**Caenorhabditis elegans oatr-1 – Probable ornithine aminotransferase, mitochondrial**

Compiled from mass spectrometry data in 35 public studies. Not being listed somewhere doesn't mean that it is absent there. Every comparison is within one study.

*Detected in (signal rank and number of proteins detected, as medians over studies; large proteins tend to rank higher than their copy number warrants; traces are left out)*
dauer larva	rank 120 of 3100 (1 study)
gravid adult	rank 130 of 3400 (1 study)
whole animal	rank 230 of 4700 (4 studies, 77 to 360)
larva	rank 200 of 3300 (1 study)
L4 larva	rank 220 of 3800 (2 studies, 200 to 240)
whole body	rank 250 of 4900 (10 studies, middle half 150 to 310)
whole organism	rank 260 of 4100 (6 studies, 160 to 270)
intestine	rank 200 of 2100 (1 study)
young adult	rank 240 of 3000 (4 studies, 180 to 350)
whole body (Caenorhabditis elegans with Salmonella enterica)	rank 120 of 320 (1 study)
whole worm	rank 270 of 1400 (1 study)
adult worm	rank 350 of 2100 (1 study)
gonad	rank 510 of 2500 (1 study)
embryo	rank 560 of 1900 (1 study)

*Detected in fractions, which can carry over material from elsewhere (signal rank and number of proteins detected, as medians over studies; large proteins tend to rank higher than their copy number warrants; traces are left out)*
whole animal, insoluble fraction	rank 180 of 3900 (1 study)
whole-animal lysate, insoluble fraction	rank 220 of 2700 (1 study)
whole-animal lysate, soluble fraction	rank 270 of 4000 (1 study)
L4 larva, mitochondria	rank 680 of 5900 (1 study)
whole animal, polysomes	rank 530 of 2900 (1 study)

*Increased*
adult day 5 vs adult day 1 — single whole adult Caenorhabditis elegans worms — 1.9× (n=11)
added Sip1 vs no added chaperone — insoluble fraction of lysate from non-synchronized hsp-17 deletion Caenorhabditis elegans heated at 37 °C — 2.1× (n=4)
D76N β2-microglobulin expression vs control strain — whole day-5 adult Caenorhabditis elegans (smg-1 background strain PD8120) grown at 25°C — 1.7× (n=3)

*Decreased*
adult day 10 vs adult day 5 — single whole adult Caenorhabditis elegans worms — 1.6× (n=10)
day 6 vs day 0, wild type — insoluble protein aggregates from Caenorhabditis elegans — 1.5× (n=3)
added Sip1 vs no added chaperone — soluble fraction of lysate from non-synchronized hsp-17 deletion Caenorhabditis elegans heated at 37 °C — 1.8× (n=4)
vhl-1(ok161) mutant vs wild type — young adult Caenorhabditis elegans worms — 1.6× (n=3)

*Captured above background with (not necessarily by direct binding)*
PID-1 immunoprecipitation from wild type vs from pid-1 mutant — anti-PID-1 immunoprecipitations from nongravid adult Caenorhabditis elegans extracts — 2.3× (n=4)
TurboID::PRG-1 pull-down vs TurboID::PIE-1 3'UTR control — TurboID proximity-labelling pull-downs from adult Caenorhabditis elegans — 3.7× (n=3)
TurboID::NPP-14 pull-down vs TurboID::PIE-1 3'UTR control — TurboID proximity-labelling pull-downs from adult Caenorhabditis elegans — 3.4× (n=3)

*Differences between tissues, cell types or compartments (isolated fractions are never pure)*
gonad vs intestine, single-worm tissue — Caenorhabditis elegans — 4.5× lower (n=6)
gonad vs intestine, tissue pooled from five worms — Caenorhabditis elegans — 6.3× lower (n=4)
gonad vs intestine — Caenorhabditis elegans — 7× lower (n=3)